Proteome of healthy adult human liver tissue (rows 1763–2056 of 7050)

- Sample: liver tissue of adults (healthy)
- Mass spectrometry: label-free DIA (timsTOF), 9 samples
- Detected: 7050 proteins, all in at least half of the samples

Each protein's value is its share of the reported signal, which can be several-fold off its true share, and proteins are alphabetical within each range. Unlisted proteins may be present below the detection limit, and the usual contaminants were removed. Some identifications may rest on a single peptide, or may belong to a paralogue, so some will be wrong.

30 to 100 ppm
- ABCF1 [Q8NE71]
- ACBD3 [Q9H3P7]
- ACOT2 [P49753]
- ACOX3 [O15254]
- ACSF3 [Q4G176]
- ACSL6 [Q9UKU0]
- AFDN [H0Y8U8]
- AGPAT2 [O15120]
- AIP [O00170]
- ALG2 [Q9H553]
- AMPD2 [Q01433]
- ANK1 [P16157]
- AP3B1 [O00203]
- API5 [Q9BZZ5]
- ARF5 [P84085]
- ARFGAP2 [E9PN48]
- ARHGDIB [P52566]
- ARHGEF6 [Q15052]
- ARL3 [P36405]
- ATAD3A [Q9NVI7]
- BAG2 [O95816]
- BAIAP2 [Q9UQB8]
- BAX [Q07812]
- BCHE [P06276]
- BLVRA [P53004]
- BPGM [P07738]
- BTF3 [P20290]
- BZW1 [Q7L1Q6]
- C1R [A0A3B3ISR2]
- CA14 [Q9ULX7]
- CACYBP [Q9HB71]
- CAMK1 [Q14012]
- CARS1 [P49589]
- CAVIN3 [Q969G5]
- CD59 [P13987]
- CDC5L [Q99459]
- CDV3 [Q9UKY7]
- CENPV [Q7Z7K6]
- CFI [P05156]
- CHMP2B [Q9UQN3]
- CHMP6 [Q96FZ7]
- CIAO2A [Q9H5X1]
- CLIC2 [O15247]
- CLIP1 [P30622]
- CLNS1A [P54105]
- CLPX [O76031]
- CNIH4 [Q9P003]
- COMMD3 [Q9UBI1]
- COPB1 [P53618]
- COPS2 [P61201]
- COPS4 [Q9BT78]
- COPS8 [Q99627]
- COQ3 [Q9NZJ6]
- CORO7 [P57737]
- CREBBP [Q92793]
- CRK [P46108]
- CSNK2A1 [P68400]
- CTSH [P09668]
- CUL3 [Q13618]
- CYP3A7 [P24462]
- DAGLB [Q8NCG7]
- DAZAP1 [Q96EP5]
- DCTN1 [Q14203]
- DDX1 [Q92499]
- DENR [O43583]
- DERL1 [Q9BUN8]
- DHX15 [O43143]
- DIAPH2 [O60879]
- DISC1 [Q9NRI5]
- DMAC2L [Q99766]
- DNAAF5 [Q86Y56]
- DNAJC28 [Q9NX36]
- DNM2 [P50570]
- DPP7 [Q9UHL4]
- DTYMK [P23919]
- Transmembrane 9 superfamily member (E9PSI1)
- ECM1 [Q16610]
- EEA1 [Q15075]
- EGLN1 [Q9GZT9]
- EIF1 [P41567]
- EIF2S3 [P41091]
- EIF3E [P60228]
- EIF3I [Q13347]
- EIF5B [O60841]
- ENSA [O43768]
- EPN1 [Q9Y6I3]
- ERG28 [Q9UKR5]
- FARP1 [Q9Y4F1]
- FASTKD2 [Q9NYY8]
- FBXW7 [A0A994J6F2]
- FCGRT [P55899]
- FGGY [Q96C11]
- FGL1 [Q08830]
- FKBP1A [P62942]
- FUBP3 [Q96I24]
- GARS1 [P41250]
- GCKR [Q14397]
- GCLM [P48507]
- GCN1 [Q92616]
- GFPT1 [Q06210]
- GGACT [Q9BVM4]
- GLRX3 [O76003]
- GLRX5 [Q86SX6]
- GMFB [P60983]
- GNA11 [P29992]
- GNE [Q9Y223]
- GNG2 [P59768]
- GNG5B/GNG5 [A0A804HLA8]
- GNPNAT1 [Q96EK6]
- GRB2 [P62993]
- GRIPAP1 [Q4V328]
- GSTM2 [P28161]
- GTF2A1 [P52655]
- H2AC21 [Q8IUE6]
- HACL1 [Q9UJ83]
- HMGB3 [O15347]
- HNRNPH2 [P55795]
- HSD17B7 [P56937]
- HSPB6 [O14558]
- HTATIP2 [Q9BUP3]
- ICAM1 [P05362]
- ICOSLG [O75144]
- IFI35 [P80217]
- IGFALS [P35858]
- IGHG4 [P01861]
- IGKV1-5 [P01602]
- IGKV1D-33/IGKV1-33 [P01593]
- IGKV2-28/IGKV2D-28 [A0A075B6P5]
- IGLV1-51 [P01701]
- IGLV2-8 [P01709]
- ISOC2 [Q96AB3]
- ITGB2 [P05107]
- KANK2 [Q63ZY3]
- KCTD12 [Q96CX2]
- KGD4 [P82909]
- KRT19 [P08727]
- KRTCAP2 [Q8N6L1]
- L2HGDH [Q9H9P8]
- LAD1 [O00515]
- LDAH [Q9H6V9]
- LETM1 [O95202]
- LRPAP1 [P30533]
- LSM4 [Q9Y4Z0]
- LTBP1 [Q14766]
- LYPLAL1 [Q5VWZ2]
- MAN2B1 [O00754]
- MAP1S [Q66K74]
- MAP7 [Q14244]
- MAPK1IP1L [Q8NDC0]
- MARCKSL1 [P49006]
- MARS1 [P56192]
- MEMO1 [Q9Y316]
- METAP2 [P50579]
- MGMT [P16455]
- MGST3 [O14880]
- MIEN1 [Q9BRT3]
- MLYCD [O95822]
- MMP9 [P14780]
- MMRN2 [Q9H8L6]
- MPDZ [O75970]
- MPI [P34949]
- MPO [P05164]
- MTCH1 [Q9NZJ7]
- MTRR [Q9UBK8]
- MTX2 [O75431]
- MVD [P53602]
- MYDGF [Q969H8]
- NAP1L1 [P55209]
- NASP [P49321]
- NCLN [Q969V3]
- NDUFA3 [O95167]
- NDUFC1 [O43677]
- NECAP2 [Q9NVZ3]
- NFIA [A0A8V8TQG7]
- NIBAN2 [Q96TA1]
- NIT1 [Q86X76]
- NLN [Q9BYT8]
- NOMO2 [Q5JPE7]
- NUDCD2 [Q8WVJ2]
- NUDT9 [Q9BW91]
- NUTF2 [P61970]
- OSBP [P22059]
- OSTF1 [Q92882]
- PABPC4 [Q13310]
- PAIP1 [Q9H074]
- PARP1 [P09874]
- PARVB [Q9HBI1]
- PDCD10 [Q9BUL8]
- PDE12 [Q6L8Q7]
- PDLIM7 [Q9NR12]
- PDXK [O00764]
- PEA15 [Q15121]
- PET100 [P0DJ07]
- PEX19 [P40855]
- PFKM [P08237]
- PICALM [Q13492]
- PIR [O00625]
- PITPNB [P48739]
- PITRM1 [Q5JRX3]
- PLEKHH2 [Q8IVE3]
- PMPCB [O75439]
- PPFIBP2 [Q8ND30]
- PREP [P48147]
- PRKACA [P17612]
- PRPSAP2 [O60256]
- PSMB1 [P20618]
- PSMB5 [P28074]
- PSMC5 [P62195]
- PSMD8 [P48556]
- PSMF1 [Q92530]
- PTGES2 [Q9H7Z7]
- RAB3GAP2 [Q9H2M9]
- RAB5A [P20339]
- RAB6A [P20340]
- RAB8A [P61006]
- RAB9A [P51151]
- RAI14 [Q9P0K7]
- RALB [P11234]
- RAP2C [Q9Y3L5]
- RAPH1 [C9K0J5]
- RBKS [Q9H477]
- RBP5 [P82980]
- RDH10 [Q8IZV5]
- RETSAT [Q6NUM9]
- RMDN1 [Q96DB5]
- RMDN2 [Q96LZ7]
- RPE [Q96AT9]
- RPL24 [P83731]
- RPS15A [P62244]
- RUVBL2 [Q9Y230]
- SAA4 [P35542]
- SCRIB [Q14160]
- SDHD [O14521]
- SEC13 [P55735]
- SEC24D [O94855]
- SELENOO [Q9BVL4]
- SEPHS1 [P49903]
- SERPINA4 [P29622]
- SF1 [Q15637]
- SF3A1 [Q15459]
- SF3A3 [Q12874]
- SF3B1 [O75533]
- SFXN2 [Q96NB2]
- SHTN1 [A0MZ66]
- SLC13A5 [Q86YT5]
- SLC39A14 [Q15043]
- SMIM20 [Q8N5G0]
- SNRNP200 [O75643]
- SNRPA [P09012]
- SNX6 [Q9UNH7]
- SPOCK1 [Q08629]
- SRSF11 [Q05519]
- STAB1 [Q9NY15]
- STK24 [Q9Y6E0]
- STK38 [Q15208]
- STX5 [Q13190]
- STXBP3 [O00186]
- SUGT1 [Q9Y2Z0]
- SULT1A2 [P50226]
- SURF4 [O15260]
- SYNE2 [Q8WXH0]
- SYTL4 [Q96C24]
- TAF4B [Q92750]
- TBC1D5 [Q92609]
- TGOLN2 [O43493]
- THNSL1 [Q8IYQ7]
- THRAP3 [Q9Y2W1]
- TICAM2/TMED7 [Q86XR7]
- TINAGL1 [Q9GZM7]
- TMCO1 [Q9UM00]
- TMED4 [Q7Z7H5]
- TNC [P24821]
- TOMM5 [Q8N4H5]
- TPD52L1 [Q16890]
- TPR [P12270]
- TRAF1 [Q13077]
- TRIQK [Q629K1]
- TRMT10C [Q7L0Y3]
- TSPAN9 [O75954]
- TSPO [P30536]
- TSSC4 [Q9Y5U2]
- TUBB8 [Q3ZCM7]
- UBA5 [Q9GZZ9]
- UBAP2L [Q14157]
- UBTF [P17480]
- UFL1 [O94874]
- UQCRH [P07919]
- URM1 [Q9BTM9]
- USP9X [Q93008]
- VAT1 [Q99536]
- VPS4B [O75351]
- ZC3H14 [Q6PJT7]
- ZC3H15 [Q8WU90]
- ZC3HAV1 [Q7Z2W4]